# Uncharacterized protein (A0A3Q1LL35) in Bos taurus

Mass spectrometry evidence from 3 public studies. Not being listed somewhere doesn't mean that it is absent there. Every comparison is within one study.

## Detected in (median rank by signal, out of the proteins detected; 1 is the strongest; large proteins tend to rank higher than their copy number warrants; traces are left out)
- skeletal muscle; #21 of 220 (1 study)
- myoblasts; #1500 of 4800 (1 study)
- endometrial epithelial cells; #1000 of 1700 (1 study)